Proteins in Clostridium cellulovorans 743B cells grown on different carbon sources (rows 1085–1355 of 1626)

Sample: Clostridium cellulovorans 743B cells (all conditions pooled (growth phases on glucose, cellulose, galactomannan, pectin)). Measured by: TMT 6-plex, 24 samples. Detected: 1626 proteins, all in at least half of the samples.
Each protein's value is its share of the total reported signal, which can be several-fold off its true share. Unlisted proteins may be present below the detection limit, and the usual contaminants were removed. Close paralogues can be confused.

1085. 302579143 hypothetical protein Clocel_3478 | 100 ppm, found in 18 of 24
1086. 302577017 carboxyl-terminal protease | 100 ppm
1087. 302577346 phosphoribosylaminoimidazole carboxylase, catalytic subunit | 100 ppm
1088. 302579306 methyl-accepting chemotaxis sensory transducer | 99 ppm
1089. 302579745 protein of unknown function UPF0118 | 99 ppm
1090. 302576142 UDP-N-acetylenolpyruvoylglucosamine reductase | 99 ppm
1091. 302578296 ABC transporter related | 99 ppm
1092. 302577636 hypothetical protein Clocel_1904 | 98 ppm
1093. 302576077 Kelch repeat type 1-containing protein | 98 ppm, found in 12 of 24
1094. 302578092 sugar O-acyltransferase, sialic acid O-acetyltransferase NeuD family | 98 ppm
1095. 302578571 regulatory protein MarR | 97 ppm
1096. 302575856 3-dehydroquinate dehydratase, type II | 97 ppm
1097. 302576766 GCN5-related N-acetyltransferase | 96 ppm, found in 18 of 24
1098. 302578590 CobB/CobQ domain protein glutamine amidotransferase | 96 ppm, found in 18 of 24
1099. 302577614 ribosomal protein L28 | 94 ppm, found in 18 of 24
1100. 302579870 ABC transporter related | 94 ppm, found in 12 of 24
1101. 302579147 Nicotinamide phosphoribosyltransferase | 93 ppm, found in 18 of 24
1102. 302577135 LPXTG-motif cell wall anchor domain protein | 93 ppm
1103. 302578467 oxidoreductase domain protein | 93 ppm
1104. 302577160 protein of unknown function DUF558 | 92 ppm
1105. 302578807 hypothetical protein Clocel_3130 | 92 ppm, found in 12 of 24
1106. 302576230 Dockerin type 1 | 92 ppm, found in 12 of 24
1107. 302579542 Dihydrofolate reductase | 92 ppm, found in 12 of 24
1108. 302578775 protein of unknown function DUF1021 | 92 ppm
1109. 302575887 integral membrane sensor signal transduction histidine kinase | 92 ppm, found in 18 of 24
1110. 302576712 GCN5-related N-acetyltransferase | 91 ppm, found in 18 of 24
1111. 302577764 DNA mismatch repair protein MutL | 91 ppm, found in 18 of 24
1112. 302576163 RNA methyltransferase, TrmA family | 91 ppm
1113. 302576145 protein of unknown function DUF199 | 90 ppm, found in 18 of 24
1114. 302578489 1-acyl-sn-glycerol-3-phosphate acyltransferase | 90 ppm
1115. 302577141 E1-E2 ATPase-associated domain protein | 90 ppm
1116. 302577171 glycoside hydrolase family 31 | 90 ppm
1117. 302576998 class II aldolase/adducin family protein | 90 ppm, found in 18 of 24
1118. 302577523 tRNA pseudouridine synthase B | 89 ppm, found in 12 of 24
1119. 302579779 protein of unknown function DUF214 | 89 ppm, found in 18 of 24
1120. 302577630 Radical SAM domain protein | 89 ppm
1121. 302579947 TDP-4-keto-6-deoxy-D-glucose transaminase | 89 ppm
1122. 302579033 alkyl hydroperoxide reductase/ Thiol specific antioxidant/ Mal allergen | 88 ppm
1123. 302578881 NAD-dependent glycerol-3-phosphate dehydrogenase domain protein | 88 ppm
1124. 302578988 hypothetical protein Clocel_3320 | 88 ppm, found in 12 of 24
1125. 302577922 hypothetical protein Clocel_2193 | 88 ppm, found in 12 of 24
1126. 302577944 aminotransferase class I and II | 87 ppm, found in 18 of 24
1127. 302577435 protein of unknown function DUF180 | 87 ppm
1128. 302576306 aminotransferase class V | 87 ppm
1129. 302579502 protein of unknown function DUF1349 | 87 ppm, found in 18 of 24
1130. 302577608 radical SAM enzyme, Cfr family | 87 ppm, found in 18 of 24
1131. 302576345 protein of unknown function DUF214 | 87 ppm, found in 18 of 24
1132. 302577139 hypothetical protein Clocel_1398 | 86 ppm, found in 18 of 24
1133. 302578876 two component transcriptional regulator, AraC family | 86 ppm, found in 18 of 24
1134. 302577180 Radical SAM domain protein | 85 ppm, found in 18 of 24
1135. 302576002 hypothetical protein Clocel_0230 | 85 ppm
1136. 302579140 cysteine synthase | 85 ppm
1137. 302579406 ribosomal protein L33 | 85 ppm, found in 18 of 24
1138. 302576198 hypothetical protein Clocel_0433 | 85 ppm, found in 17 of 24
1139. 302577909 protein of unknown function DUF124 | 85 ppm
1140. 302579494 inner-membrane translocator | 85 ppm, found in 18 of 24
1141. 302578169 DNA mismatch repair protein MutS domain protein | 84 ppm, found in 18 of 24
1142. 302577937 glutamyl-tRNA reductase | 84 ppm, found in 12 of 24
1143. 302577455 flagellar FlbD family protein | 84 ppm
1144. 302577919 Aegerolysin | 84 ppm, found in 12 of 24
1145. 302577960 nitroreductase | 84 ppm, found in 18 of 24
1146. 302579050 protein of unknown function DUF107 | 83 ppm
1147. 302576319 Mannose-1-phosphate guanylyltransferase | 83 ppm, found in 18 of 24
1148. 302578555 diguanylate cyclase/phosphodiesterase with PAS/PAC sensor(s) | 83 ppm, found in 18 of 24
1149. 302577535 protein of unknown function DUF1565 | 83 ppm
1150. 302577980 transcriptional regulator, GntR family | 83 ppm, found in 18 of 24
1151. 302577335 protein of unknown function DUF107 | 83 ppm, found in 23 of 24
1152. 302577677 protein of unknown function DUF43 | 83 ppm
1153. 302577597 Asparaginase/glutaminase | 82 ppm, found in 18 of 24
1154. 302579989 DNA topoisomerase type IA central domain protein | 82 ppm, found in 12 of 24
1155. 302576094 dimethyladenosine transferase | 81 ppm, found in 18 of 24
1156. 302577631 chromosome segregation protein SMC | 81 ppm
1157. 302577690 FolC bifunctional protein | 81 ppm, found in 12 of 24
1158. 302578574 glucose-1-phosphate adenylyltransferase, GlgD subunit | 80 ppm, found in 12 of 24
1159. 302579714 hypothetical protein Clocel_4064 | 80 ppm, found in 18 of 24
1160. 302578998 pyridoxamine 5'-phosphate oxidase-related FMN-binding | 80 ppm
1161. 302576428 putative transcriptional regulator | 80 ppm, found in 18 of 24
1162. 302578741 protein tyrosine phosphatase | 80 ppm
1163. 302577406 peptidase M18 aminopeptidase I | 79 ppm, found in 18 of 24
1164. 302577984 Xylose isomerase domain-containing protein TIM barrel | 78 ppm, found in 18 of 24
1165. 302577990 transcriptional regulator, IclR family | 78 ppm
1166. 302576137 FHA domain containing protein | 77 ppm
1167. 302579672 4-oxalocrotonate tautomerase family enzyme | 76 ppm, found in 12 of 24
1168. 302576862 filamentation induced by cAMP protein Fic | 76 ppm
1169. 302576307 Lecithin:cholesterol acyltransferase | 76 ppm, found in 12 of 24
1170. 302576982 ABC transporter transmembrane region | 76 ppm, found in 12 of 24
1171. 302578658 ABC transporter related | 75 ppm, found in 18 of 24
1172. 302579678 protein of unknown function DUF21 | 75 ppm, found in 18 of 24
1173. 302576092 3D domain-containing protein | 75 ppm, found in 17 of 24
1174. 302577094 protein of unknown function DUF896 | 74 ppm, found in 18 of 24
1175. 302576494 hypothetical protein Clocel_0735 | 74 ppm, found in 18 of 24
1176. 302577041 tRNA pseudouridine synthase A | 74 ppm, found in 18 of 24
1177. 302580032 ribonuclease P protein component | 74 ppm, found in 18 of 24
1178. 302576472 inner-membrane translocator | 73 ppm
1179. 302576468 tRNA/rRNA methyltransferase (SpoU) | 73 ppm, found in 12 of 24
1180. 302579577 Imidazoleglycerol-phosphate dehydratase | 73 ppm
1181. 302579512 putative transcriptional regulator, PucR family | 73 ppm
1182. 302579787 acetyl-CoA carboxylase, biotin carboxyl carrier protein | 73 ppm, found in 18 of 24
1183. 302578355 pentapeptide repeat protein | 73 ppm
1184. 302579936 aromatic amino acid beta-eliminating lyase/threonine aldolase | 72 ppm, found in 12 of 24
1185. 302579331 TrpR like protein, YerC/YecD | 72 ppm, found in 18 of 24
1186. 302578575 glycogen/starch synthase, ADP-glucose type | 71 ppm, found in 12 of 24
1187. 302579726 ABC transporter related | 71 ppm, found in 18 of 24
1188. 302576144 protein of unknown function UPF0052 and CofD | 70 ppm
1189. 302579992 Sigma 54 interacting domain protein | 70 ppm, found in 12 of 24
1190. 302576356 hypothetical protein Clocel_0597 | 70 ppm
1191. 302576646 AMP-dependent synthetase and ligase | 70 ppm, found in 18 of 24
1192. 302578955 regulatory protein MarR | 70 ppm
1193. 302579214 prophage antirepressor | 69 ppm, found in 18 of 24
1194. 302579553 NmrA family protein | 69 ppm, found in 18 of 24
1195. 302578952 UDP-N-acetylmuramoylalanine/D-glutamate ligase | 68 ppm, found in 23 of 24
1196. 302577201 protein of unknown function DUF633 | 67 ppm, found in 18 of 24
1197. 302578180 Cysteine desulfurase | 67 ppm, found in 23 of 24
1198. 302576770 glycoside hydrolase family 1 | 67 ppm, found in 18 of 24
1199. 302579358 cobalt transport protein | 67 ppm
1200. 302577725 hypothetical protein Clocel_1993 | 67 ppm, found in 18 of 24
1201. 302577673 DNA repair protein RecN | 66 ppm
1202. 302578201 methyl-accepting chemotaxis sensory transducer | 66 ppm, found in 12 of 24
1203. 302579877 Lanthionine synthetase C family protein | 66 ppm, found in 12 of 24
1204. 302578550 binding-protein-dependent transport systems inner membrane component | 66 ppm, found in 18 of 24
1205. 302578816 nucleotide sugar dehydrogenase | 65 ppm, found in 18 of 24
1206. 302578693 NUDIX hydrolase | 65 ppm, found in 18 of 24
1207. 302576663 Cellulase | 65 ppm, found in 23 of 24
1208. 302580000 metal dependent phosphohydrolase | 65 ppm
1209. 302578681 Sterol-binding domain protein | 65 ppm, found in 12 of 24
1210. 302576368 ABC transporter related | 65 ppm, found in 18 of 24
1211. 302577801 D-tyrosyl-tRNA(Tyr) deacylase | 65 ppm, found in 18 of 24
1212. 302578354 methyl-accepting chemotaxis sensory transducer | 64 ppm
1213. 302576249 polysaccharide deacetylase | 64 ppm, found in 18 of 24
1214. 302578866 hypothetical protein Clocel_3192 | 63 ppm, found in 18 of 24
1215. 302579099 biotin and thiamin synthesis associated | 63 ppm, found in 17 of 24
1216. 302578278 methyl-accepting chemotaxis sensory transducer | 63 ppm, found in 18 of 24
1217. 302577082 beta-galactosidase | 63 ppm, found in 12 of 24
1218. 302577776 chromosome segregation and condensation protein, ScpB | 63 ppm, found in 18 of 24
1219. 302579688 inner-membrane translocator | 63 ppm, found in 18 of 24
1220. 302576401 D-isomer specific 2-hydroxyacid dehydrogenase NAD-binding | 63 ppm, found in 18 of 24
1221. 302578249 methyl-accepting chemotaxis sensory transducer | 62 ppm
1222. 302578612 hypothetical protein Clocel_2931 | 62 ppm
1223. 302576154 DNA polymerase III, alpha subunit | 62 ppm, found in 18 of 24
1224. 302578596 Ribonuclease H1-like | 62 ppm, found in 18 of 24
1225. 302576318 lipopolysaccharide biosynthesis protein | 62 ppm
1226. 302579659 DNA-cytosine methyltransferase | 62 ppm, found in 12 of 24
1227. 302575983 Pectinesterase | 62 ppm
1228. 302579786 beta-hydroxyacyl-(acyl-carrier-protein) dehydratase FabZ | 62 ppm, found in 18 of 24
1229. 302579092 RelA/SpoT domain protein | 62 ppm, found in 18 of 24
1230. 302576189 ybaK/ebsC protein | 61 ppm, found in 18 of 24
1231. 302577605 peptide deformylase | 61 ppm, found in 18 of 24
1232. 302579428 3-methyl-2-oxobutanoate hydroxymethyltransferase | 61 ppm, found in 18 of 24
1233. 302577565 protein of unknown function DUF1292 | 60 ppm
1234. 302575891 polynucleotide adenylyltransferase/metal dependent phosphohydrolase | 60 ppm, found in 18 of 24
1235. 302578542 DEAD/DEAH box helicase domain protein | 60 ppm, found in 18 of 24
1236. 302578459 CMP/dCMP deaminase zinc-binding | 60 ppm, found in 18 of 24
1237. 302579874 Lanthionine synthetase C family protein | 60 ppm
1238. 302579146 Domain of unknown function DUF1905 | 59 ppm, found in 18 of 24
1239. 302577683 Domain of unknown function DUF1957 | 59 ppm
1240. 302579462 peptidyl-tRNA hydrolase | 59 ppm, found in 12 of 24
1241. 302576316 Protein-tyrosine-phosphatase | 59 ppm, found in 12 of 24
1242. 302578068 Hemolysin-type calcium-binding region | 59 ppm, found in 12 of 24
1243. 302579122 glutamate/cysteine ligase, /amino acid ligase | 58 ppm, found in 12 of 24
1244. 302576119 glycosyl transferase family 2 | 58 ppm, found in 18 of 24
1245. 302578527 6,7-dimethyl-8-ribityllumazine synthase | 57 ppm
1246. 302576139 penicillin-binding protein transpeptidase | 57 ppm
1247. 302576524 helix-turn-helix domain protein | 57 ppm, found in 23 of 24
1248. 302579422 Phosphoglycerate mutase | 57 ppm, found in 12 of 24
1249. 302577547 large conductance mechanosensitive channel protein | 57 ppm
1250. 302576564 hypothetical protein Clocel_0806 | 56 ppm, found in 18 of 24
1251. 302579006 hypothetical protein Clocel_3338 | 56 ppm, found in 18 of 24
1252. 302577875 hypothetical protein Clocel_2144 | 56 ppm, found in 18 of 24
1253. 302577811 queuine tRNA-ribosyltransferase | 56 ppm
1254. 302577860 flavodoxin | 56 ppm, found in 18 of 24
1255. 302579839 6-pyruvoyl tetrahydropterin synthase and hypothetical protein | 55 ppm, found in 12 of 24
1256. 302578895 hypothetical protein Clocel_3221 | 55 ppm, found in 18 of 24
1257. 302577155 heat-inducible transcription repressor HrcA | 55 ppm, found in 12 of 24
1258. 302577876 flavin reductase domain protein FMN-binding | 55 ppm, found in 23 of 24
1259. 302577766 RNA chaperone Hfq | 55 ppm, found in 18 of 24
1260. 302575803 methyl-accepting chemotaxis sensory transducer | 55 ppm, found in 18 of 24
1261. 302578041 hypothetical protein Clocel_2334 | 55 ppm, found in 18 of 24
1262. 302576513 helix-turn-helix domain protein | 55 ppm, found in 18 of 24
1263. 302577797 protein of unknown function DUF156 | 54 ppm, found in 18 of 24
1264. 302577557 transcriptional regulator, BadM/Rrf2 family | 54 ppm, found in 18 of 24
1265. 302579464 two component transcriptional regulator, winged helix family | 54 ppm, found in 18 of 24
1266. 302578989 HAD superfamily (subfamily IA) hydrolase, TIGR02254 | 54 ppm, found in 23 of 24
1267. 302578417 Silent information regulator protein Sir2 | 54 ppm, found in 18 of 24
1268. 302579571 histidinol phosphate phosphatase HisJ family | 53 ppm, found in 18 of 24
1269. 302577927 hypothetical protein Clocel_2199 | 53 ppm, found in 18 of 24
1270. 302576424 hypothetical protein Clocel_0665 | 53 ppm, found in 12 of 24
1271. 302578446 cell division topological specificity factor MinE | 53 ppm, found in 17 of 24
1272. 302577707 hypothetical protein Clocel_1975 | 52 ppm, found in 18 of 24
1273. 302576066 GCN5-related N-acetyltransferase | 52 ppm, found in 18 of 24
1274. 302577813 Holliday junction DNA helicase RuvB | 52 ppm, found in 18 of 24
1275. 302577593 protein of unknown function DUF512 | 52 ppm, found in 12 of 24
1276. 302576395 transcriptional regulator, XRE family | 52 ppm, found in 12 of 24
1277. 302576134 Carbonate dehydratase | 52 ppm, found in 12 of 24
1278. 302579477 peptidase M15B and M15C DD-carboxypeptidase VanY/endolysin | 51 ppm, found in 18 of 24
1279. 302578573 glucose-1-phosphate adenylyltransferase | 51 ppm, found in 12 of 24
1280. 302578393 peptidase S8 and S53 subtilisin kexin sedolisin | 51 ppm, found in 18 of 24
1281. 302579911 Lanthionine synthetase C family protein | 51 ppm, found in 18 of 24
1282. 302579259 helicase domain protein | 51 ppm, found in 18 of 24
1283. 302577456 MotA/TolQ/ExbB proton channel | 51 ppm, found in 18 of 24
1284. 302577637 16S rRNA processing protein RimM | 50 ppm, found in 17 of 24
1285. 302576492 polysaccharide lyase family 9-like pectate lyase | 50 ppm, found in 18 of 24
1286. 302578374 GCN5-related N-acetyltransferase | 50 ppm, found in 12 of 24
1287. 302577349 phosphoribosylformylglycinamidine cyclo-ligase | 50 ppm, found in 23 of 24
1288. 302578914 Pirin domain protein | 50 ppm, found in 18 of 24
1289. 302579526 glutamate racemase | 50 ppm, found in 18 of 24
1290. 302579336 protein of unknown function DUF147 | 50 ppm, found in 18 of 24
1291. 302579369 methionine aminopeptidase, type I | 50 ppm, found in 18 of 24
1292. 302577894 anthranilate phosphoribosyltransferase | 49 ppm, found in 23 of 24
1293. 302576735 Ig domain protein group 2 domain protein | 49 ppm, found in 12 of 24
1294. 302577952 precorrin-6x reductase | 49 ppm, found in 12 of 24
1295. 302577475 Oleoyl-(acyl-carrier-protein) hydrolase | 49 ppm, found in 12 of 24
1296. 302578062 helix-turn-helix domain protein | 48 ppm, found in 18 of 24
1297. 302578100 domain of unknown function DUF1745 | 48 ppm
1298. 302577205 potassium transporter | 48 ppm, found in 18 of 24
1299. 302579821 hypothetical protein Clocel_4172 | 48 ppm
1300. 302579490 thioesterase superfamily protein | 48 ppm, found in 12 of 24
1301. 302575905 sortase family protein | 48 ppm
1302. 302577254 PfkB domain protein | 47 ppm, found in 18 of 24
1303. 302575791 protein of unknown function DUF1667 | 47 ppm, found in 12 of 24
1304. 302578764 Monogalactosyldiacylglycerol synthase | 47 ppm, found in 12 of 24
1305. 302578957 formylmethionine deformylase | 47 ppm, found in 12 of 24
1306. 302577812 S-adenosylmethionine/tRNA-ribosyltransferase-isomerase | 47 ppm, found in 12 of 24
1307. 302577400 arginase | 47 ppm, found in 18 of 24
1308. 302575966 transcriptional regulator, MerR family | 46 ppm
1309. 302575973 methyl-accepting chemotaxis sensory transducer | 46 ppm, found in 18 of 24
1310. 302579879 PHP domain protein | 46 ppm, found in 12 of 24
1311. 302576584 hypothetical protein Clocel_0826 | 46 ppm
1312. 302579691 multi-sensor signal transduction histidine kinase | 46 ppm, found in 18 of 24
1313. 302579750 ABC transporter related | 46 ppm, found in 18 of 24
1314. 302575871 Mg2 transporter protein CorA family protein | 46 ppm, found in 18 of 24
1315. 302578804 putative O-methyltransferase | 45 ppm, found in 12 of 24
1316. 302577343 hypothetical protein Clocel_1608 | 45 ppm, found in 17 of 24
1317. 302576235 ABC transporter related | 45 ppm
1318. 302577048 hypothetical protein Clocel_1306 | 45 ppm, found in 18 of 24
1319. 302576988 binding-protein-dependent transport systems inner membrane component | 45 ppm, found in 12 of 24
1320. 302577780 RNA polymerase, sigma-24 subunit, ECF subfamily | 44 ppm, found in 18 of 24
1321. 302577572 uridine kinase | 44 ppm, found in 18 of 24
1322. 302576177 protein of unknown function UPF0118 | 44 ppm, found in 18 of 24
1323. 302577785 hypothetical protein Clocel_2054 | 44 ppm, found in 18 of 24
1324. 302575819 formate/nitrite transporter | 44 ppm, found in 18 of 24
1325. 302579906 Lantibiotic dehydratase domain protein | 43 ppm, found in 18 of 24
1326. 302576051 GCN5-related N-acetyltransferase | 43 ppm, found in 18 of 24
1327. 302577939 alpha-ribazole phosphatase | 43 ppm, found in 18 of 24
1328. 302576786 peptidase U32 | 43 ppm, found in 12 of 24
1329. 302578480 glucose-1-phosphate adenylyltransferase, GlgD subunit | 43 ppm, found in 12 of 24
1330. 302578748 Thymidine kinase | 43 ppm, found in 12 of 24
1331. 302578629 hypothetical protein Clocel_2948 | 43 ppm, found in 18 of 24
1332. 302580019 hypothetical protein Clocel_4375 | 43 ppm, found in 12 of 24
1333. 302577892 Phosphoribosylanthranilate isomerase | 42 ppm, found in 18 of 24
1334. 302577030 hypothetical protein Clocel_1288 | 42 ppm, found in 12 of 24
1335. 302579961 transcriptional regulator, GntR family | 42 ppm, found in 12 of 24
1336. 302577684 peptidase M16 domain protein | 42 ppm, found in 18 of 24
1337. 302578828 hypothetical protein Clocel_3153 | 42 ppm, found in 12 of 24
1338. 302576279 4-alpha-glucanotransferase | 42 ppm, found in 18 of 24
1339. 302577333 protein of unknown function DUF327 | 42 ppm, found in 18 of 24
1340. 302579991 primosome, DnaD subunit | 41 ppm, found in 18 of 24
1341. 302578232 O-acetylhomoserine/O-acetylserine sulfhydrylase | 41 ppm, found in 18 of 24
1342. 302576916 Pectate lyase/Amb allergen | 41 ppm, found in 23 of 24
1343. 302578803 D-alanine--D-alanine ligase domain protein | 41 ppm, found in 12 of 24
1344. 302577765 tRNA delta(2)-isopentenylpyrophosphate transferase | 41 ppm, found in 18 of 24
1345. 302576591 M protein-like MukB domain-containing protein | 41 ppm, found in 12 of 24
1346. 302578704 glycosyl transferase family 2 | 41 ppm, found in 12 of 24
1347. 302579052 hypothetical protein Clocel_3385 | 40 ppm, found in 18 of 24
1348. 302575823 amino acid permease-associated region | 40 ppm, found in 12 of 24
1349. 302578324 Electron transfer flavoprotein alpha/beta-subunit | 40 ppm, found in 23 of 24
1350. 302578333 Pectinesterase | 40 ppm, found in 12 of 24
1351. 302577444 flagellar basal-body rod protein FlgC | 40 ppm, found in 23 of 24
1352. 302578701 dTDP-4-dehydrorhamnose 3,5-epimerase | 40 ppm, found in 18 of 24
1353. 302577249 Metal-dependent hydrolase HDOD | 39 ppm, found in 17 of 24
1354. 302576765 Ig domain protein group 2 domain protein | 39 ppm
1355. 302577423 CheB methylesterase | 39 ppm, found in 18 of 24